**ZEAMMB73_Zm00001d025617, General regulatory factor2, Zea mays**

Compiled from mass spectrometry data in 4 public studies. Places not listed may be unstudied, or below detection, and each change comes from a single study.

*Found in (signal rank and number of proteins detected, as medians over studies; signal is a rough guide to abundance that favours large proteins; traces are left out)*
• embryo; no. 290 of 1700 (1 study)
• root; no. 700 of 2200 (1 study)
• root (Zea mays with Herbaspirillum seropedicae); no. 520 of 1000 (1 study)
• callus; no. 630 of 1400 (1 study)
• leaf; no. 960 of 1700 (1 study)

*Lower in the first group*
• callus induced from immature embryo (one month) vs immature embryo — callus induced in culture from immature zygotic embryos of maize Tuxpeño VS-535 vs immature zygotic embryos of maize Tuxpeño VS-535 — 2.1-fold (n=3)
• callus induced from mature embryo (one month) vs mature embryo — callus induced in culture from mature zygotic embryos of maize Tuxpeño VS-535 vs mature zygotic embryos of maize Tuxpeño VS-535 — 2.9-fold (n=3)